## Rattus norvegicus Vim Vimentin

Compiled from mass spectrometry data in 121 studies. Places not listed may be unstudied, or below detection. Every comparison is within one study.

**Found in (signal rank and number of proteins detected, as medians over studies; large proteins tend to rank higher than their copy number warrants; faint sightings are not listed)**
bone marrow mesenchymal stromal cells  rank 1 of 7300 (1 study)
ependymal cells  rank 1 of 1100 (1 study)
NR8383 cells  rank 4 of 3700 (2 studies, 3 to 4)
astrocytes  rank 4 of 2200 (2 studies, 2 to 5)
C6 cells  rank 3 of 1100 (2 studies, 1 to 5)
Sertoli cells  rank 7 of 4400 (1 study)
cochlea  rank 9 of 2000 (1 study)
primitive heart tube  rank 17 of 7100 (1 study)
trigeminal ganglion  rank 15 of 4800 (1 study)
cardiomyocyte-neuron co-culture  rank 11 of 2500 (1 study)
oligodendrocyte precursor cells  rank 15 of 3400 (1 study)
atrial cardiomyocytes  rank 20 of 4400 (1 study)
lung  rank 23 of 5100 (3 studies, 5 to 43)
spleen  rank 17 of 2600 (1 study)
R28 cells  rank 22 of 4200 (1 study)
RCS cells  rank 20 of 3400 (1 study)
NR8383 macrophages  rank 15 of 1300 (1 study)
ovary  rank 25 of 2400 (1 study)
biotube graft  rank 23 of 1600 (1 study)
glomerulus  rank 46 of 6200 (1 study)
tendon  rank 9 of 220 (1 study)
cortical neurons  rank 38 of 3300 (2 studies, 12 to 64)
skin  rank 20 of 780 (1 study)
testis  rank 46 of 3000 (4 studies, 14 to 170)
cardiomyocytes  rank 50 of 3500 (4 studies, 36 to 420)
neurointermediate lobe of pituitary  rank 80 of 7400 (2 studies, 64 to 97)
retina  rank 22 of 520 (2 studies, 20 to 24)
colon  rank 46 of 1800 (1 study)
left atrium  rank 94 of 5600 (1 study)
right atrium  rank 100 of 5700 (1 study)
heart ventricle  rank 64 of 2100 (1 study)
heart primordium  rank 120 of 7200 (1 study)
visual cortex  rank 64 of 1900 (1 study)
cerebellum molecular layer  rank 130 of 5100 (1 study)
periodontal ligament  rank 25 of 190 (1 study)
prostate  rank 120 of 3900 (1 study)
medial prefrontal cortex  rank 140 of 4500 (1 study)
thymus  rank 160 of 3800 (1 study)
submandibular gland  rank 200 of 4700 (1 study)
right ventricle  rank 170 of 3200 (2 studies, 120 to 230)
heart  rank 140 of 2100 (13 studies, middle half 120 to 180)
skeletal muscle  rank 160 of 2600 (2 studies, 110 to 210)
nucleus accumbens  rank 250 of 5900 (2 studies, 71 to 420)
cerebellar white matter  rank 270 of 4900 (1 study)
spinal cord  rank 290 of 5500 (4 studies, 110 to 580)
left ventricle  rank 290 of 5400 (1 study)
kidney tubules  rank 310 of 5900 (1 study)
hippocampus  rank 280 of 4400 (9 studies, middle half 240 to 400)
brain  rank 260 of 3200 (7 studies, 180 to 520)
cardiac fibroblasts  rank 240 of 2800 (1 study)
kidney  rank 300 of 4000 (6 studies, 160 to 790)
heart left ventricle  rank 280 of 3300 (5 studies, 64 to 290)
plantaris muscle  rank 170 of 1100 (1 study)
medial amygdala  rank 350 of 4500 (1 study)
muscle  rank 200 of 1400 (1 study)
cerebrospinal fluid  rank 180 of 990 (1 study)
neocortex  rank 340 of 3300 (1 study)
liver microtissues  rank 180 of 880 (1 study)
lateral septum  rank 390 of 3800 (1 study)
bronchoalveolar lavage fluid  rank 150 of 470 (1 study)
frontal cortex  rank 560 of 5800 (2 studies, 240 to 880)
cerebral cortex  rank 480 of 3900 (1 study)
blood  rank 290 of 1400 (1 study)
tibialis anterior muscle  rank 220 of 640 (1 study)
liver  rank 510 of 3300 (12 studies, middle half 360 to 630)
spermatocytes  rank 870 of 4300 (1 study)
spermatids  rank 970 of 4200 (1 study)
spinal dorsal horn  rank 730 of 1700 (1 study)

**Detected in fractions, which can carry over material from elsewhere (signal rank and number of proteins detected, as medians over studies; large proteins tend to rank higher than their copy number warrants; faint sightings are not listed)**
cardiomyocytes, membranes and myofilaments  rank 2 of 1500 (1 study)
L6 myoblasts, membranes  rank 14 of 6200 (1 study)
spermatids, manchette  rank 10 of 1700 (1 study)
C6 cells, culture medium  rank 11 of 630 (1 study)
NR8383 cells, culture medium  rank 20 of 450 (1 study)
NR8383 macrophages, culture medium  rank 22 of 540 (1 study)
neonatal ventricular myocytes, culture medium  rank 26 of 620 (1 study)
cultured neurons, membranes  rank 57 of 2300 (1 study)
spleen, extracellular matrix extract  rank 34 of 480 (1 study)
right ventricle, mitochondria  rank 100 of 2500 (1 study)
precision-cut lung slices, culture medium  rank 46 of 220 (1 study)
hippocampus, synaptoneurosomes  rank 260 of 3800 (1 study)
heart, mitochondria  rank 130 of 790 (1 study)
forebrain, nucleus  rank 170 of 850 (1 study)
liver, microsomes  rank 620 of 5400 (1 study)
frontal cortex, synaptosomes  rank 1300 of 6700 (1 study)

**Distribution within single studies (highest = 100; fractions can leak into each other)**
left atrium 100, right atrium 79, right ventricle 52, left ventricle 35
lung 100, spleen 64, testis 53, heart 51, down to liver 9
lung 100, skeletal muscle 31, testis 29, kidney 8
testis 100, brain 47, kidney 35, liver 22
tumor cell spheroids 100, angiotumoroids 35, microvascular fragment spheroids 23

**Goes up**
angiotumoroids of primary rat breast tumor cells co-cultured with adipose-derived microvascular fragments in low-attachment culture vs spheroids of rat adipose-derived microvascular fragments grown in low-attachment culture | angiotumoroid (tumor cells plus microvascular fragments) vs microvascular fragment spheroid | 1.5x (n=4)
right brain hemisphere of postnatal day 7 Wistar rat pups | hypoxia-ischemia with placebo vs sham surgery | 5.1x (n=12)
right cerebral cortex of adult rats | MCAO with 7 days reperfusion vs sham | 3.1x (n=4)
right cerebral cortex of adult rats | MCAO with 14 days reperfusion vs sham | 3.4x (n=4)
heart tissue of rats | myocardial infarction vs sham operation, 15 days after operation | 3.2x (n=3)
heart tissue of rats | 15 days vs day of myocardial infarction, untreated | 3x (n=3)
left ventricle myocardium of adult Wistar rats | supravalvar aortic stenosis vs sham control, both sedentary | 3x (n=10)
hippocampus of young (1.5-month-old) male rats | NHE6 knockout vs wild type | 3.4x (n=7)
hippocampus of 8.5-month-old male rats | NHE6 knockout vs wild type | 5.6x (n=7)
neonatal rat ventricular myocytes in culture | Tbx18 transduction vs GFP transduction | 2.4x (n=5)
rat RCS chondrosarcoma cells | Torin1 vs untreated, wild type | 1.6x (n=4)
rat RCS chondrosarcoma cells | Torin1 vs untreated, Fam134a knockout | 1.5x (n=4)
rat RCS chondrosarcoma cells | Torin1 vs untreated, Fam134a/b/c triple knockout | 1.6x (n=4)

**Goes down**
angiotumoroids of primary rat breast tumor cells co-cultured with adipose-derived microvascular fragments in low-attachment culture vs spheroids of primary rat breast tumor cells grown in low-attachment culture | angiotumoroid (tumor cells plus microvascular fragments) vs tumor cell spheroid | 2.5x (n=4)

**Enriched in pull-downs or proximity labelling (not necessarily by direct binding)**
RFP-Trap pull-downs from neonatal rat ventricular myocytes | PDE3A1-mCherry pull-down vs mCherry alone | 6.2x (n=3)
RFP-Trap pull-downs from neonatal rat ventricular myocytes | PDE3A2-mCherry pull-down vs mCherry alone | 4.4x (n=3)

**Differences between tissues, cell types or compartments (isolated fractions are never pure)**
decellularized extracellular matrix from adult Sprague-Dawley rat adrenal cortex | outer fraction vs inner fraction | 2.7x higher (n=6)
Rattus norvegicus | brain vs liver | 1.9x higher (n=3)
Rattus norvegicus | cardiac fibroblasts vs cardiomyocytes | 1.6x higher (n=3)
femoral bone tissue of rats | defect callus with scaffold vs contralateral bone, non-diabetic rats, 21 days | 1.4x higher (n=4)
femoral bone tissue of rats | defect callus with scaffold vs contralateral bone, diabetic rats, 21 days | 1.7x higher (n=4)
Rattus norvegicus | kidney vs lung | 5x lower (n=8, technical repeats)
Rattus norvegicus | kidney vs liver | 1.6x higher (n=3)
Rattus norvegicus | tubules vs glomeruli, after ex vivo perifusion | 5.4x lower (n=3)
heart tissue of rats | left atrium vs left ventricle | 2.6x higher (n=3)
Rattus norvegicus | lung vs kidney | 11x higher (n=4)
Rattus norvegicus | skeletal muscle vs liver, both fresh frozen | 3.1x higher (n=4)
heart tissue of rats | right atrium vs right ventricle | 1.5x higher (n=3)
Rattus norvegicus | leg muscle vs kidney | 4.2x higher (n=4)
Rattus norvegicus | testis vs liver, both fresh frozen | 10x higher (n=4)
Rattus norvegicus | testis vs kidney | 3.7x higher (n=4)
Rattus norvegicus | testis vs liver | 5x higher (n=3)

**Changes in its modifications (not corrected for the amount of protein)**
S29 phosphorylation (P31000): differentiated rat L6 myotubes | aripiprazole vs untreated | 2.2x higher (n=4)
S29 phosphorylation (P31000): differentiated rat L6 myotubes | thapsigargin vs untreated | 2x higher (n=4)
S39 phosphorylation (P31000): rat cardiac cells in an in vitro model of myocardial hypertrophy and fibrosis | myocardial hypertrophy and fibrosis model vs control | 1.5x lower (n=3)
S430 phosphorylation (P31000): differentiated rat L6 myotubes | DNP vs untreated | 4.3x higher (n=4)
S430 phosphorylation (P31000): differentiated rat L6 myotubes | aripiprazole vs untreated | 7.1x higher (n=4)
S459 phosphorylation (P31000): differentiated rat L6 myotubes | thapsigargin vs untreated | 2x higher (n=4)
S54 phosphorylation (P31000): differentiated rat L6 myotubes | hyperosmotic stress vs untreated | 1.6x lower (n=3)
S55 phosphorylation (P31000): kidney of Wistar rats | cyclosporine A (3 days) vs saline vehicle | 1.4x higher (n=4)
S7 phosphorylation (P31000): differentiated rat L6 myotubes | hyperosmotic stress vs untreated | 3.4x higher (n=3)
S83 phosphorylation (P31000): differentiated rat L6 myotubes | hyperosmotic stress vs untreated | 4.6x higher (n=3)
T449 phosphorylation (P31000): differentiated rat L6 myotubes | thapsigargin vs untreated | 6.5x higher (n=4)
T458 phosphorylation (P31000): differentiated rat L6 myotubes | thapsigargin vs untreated | 1.9x higher (n=4)